Staphylococcus aureus L-asparaginase (ansA) [A0A0H2XID0]

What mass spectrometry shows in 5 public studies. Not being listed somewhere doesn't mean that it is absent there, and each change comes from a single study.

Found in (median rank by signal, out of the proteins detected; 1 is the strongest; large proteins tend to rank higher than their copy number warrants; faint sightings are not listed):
* cultured cells — #920 of 1700 (4 studies, 890 to 1000)

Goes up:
* crizotinib (0.5x MIC, 1 h) vs untreated — S. aureus Newman cultured in TSB — 3.7-fold (n=3)
* 16 h vs 3 h of growth — secreted proteins from Staphylococcus aureus USA300 LAC cultures grown in TSB — 1.7-fold (n=4)